# Ighm, Immunoglobulin heavy constant epsilon in Rattus norvegicus

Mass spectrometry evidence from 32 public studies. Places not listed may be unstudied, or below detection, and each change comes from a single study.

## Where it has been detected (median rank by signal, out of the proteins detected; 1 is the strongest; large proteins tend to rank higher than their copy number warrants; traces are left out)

intestinal fluid; #13 of 480 (1 study)
saliva; #46 of 360 (1 study)
blood plasma; #60 of 210 (2 studies, 57 to 62)
skin; #130 of 780 (1 study)
blood serum; #120 of 660 (2 studies, 41 to 210)
bronchoalveolar lavage fluid; #200 of 1100 (1 study)
colon; #280 of 1800 (1 study)
periodontal ligament; #170 of 600 (1 study)
blood; #300 of 1400 (1 study)
cerebrospinal fluid; #220 of 730 (2 studies, 120 to 330)
right atrium; #980 of 5700 (1 study)
submandibular gland; #910 of 4700 (1 study)
left atrium; #1100 of 5600 (1 study)
lung; #1400 of 7600 (2 studies, 1200 to 1500)
glomerulus; #1200 of 6200 (1 study)
right ventricle; #1300 of 5300 (1 study)
left ventricle; #1300 of 5400 (1 study)
frontal cortex; #1700 of 6700 (1 study)
urine; #910 of 1900 (1 study)
heart primordium; #1900 of 7200 (1 study)
skeletal muscle; #1400 of 3400 (1 study)
heart left ventricle; #1800 of 3300 (2 studies, 1700 to 1800)
kidney; #3200 of 6500 (2 studies, 3100 to 3200)
spinal cord; #3300 of 7100 (1 study)
trigeminal ganglion; #2900 of 4800 (1 study)
neurointermediate lobe of pituitary; #3700 of 7800 (1 study)
medial prefrontal cortex; #3000 of 4500 (1 study)
kidney tubules; #3400 of 5900 (1 study)
primitive heart tube; #3800 of 7100 (1 study)
cardiomyocytes; #3300 of 5500 (1 study)
hippocampus; #3900 of 6700 (2 studies, 2300 to 5600)

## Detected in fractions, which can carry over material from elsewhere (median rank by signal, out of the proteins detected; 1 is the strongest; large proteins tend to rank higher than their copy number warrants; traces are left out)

spleen, extracellular matrix extract; #38 of 480 (1 study)
liver, microsomes; #240 of 5400 (1 study)

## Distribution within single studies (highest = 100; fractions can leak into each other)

lung 100, skeletal muscle 73, kidney 25

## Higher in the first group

TNBS-induced ulcerative colitis vs untreated control — colon tissue of rats — 2× (n=3)
pregnancy (day 18 of gestation) vs non-pregnant — liver of adult female Wistar rats — 1.8× (n=7)
3 h after oleic acid vs before treatment — lung tissue of rats — 5.4× (n=3)
6 h after oleic acid vs before treatment — lung tissue of rats — 4.2× (n=3)
cryoapplication spinal cord injury site vs intact (15 h) — spinal cord of adult Sprague-Dawley rats — 3.8× (n=2)

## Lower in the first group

doxorubicin vs saline — hearts of young Sprague-Dawley rats, males and females pooled — 1.9× (n=6)

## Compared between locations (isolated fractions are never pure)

tubules vs glomeruli, after ex vivo perifusion — Rattus norvegicus — 8.8× lower (n=3)
lung vs kidney — Rattus norvegicus — 3.7× higher (n=4)
leg muscle vs kidney — Rattus norvegicus — 3.1× higher (n=4)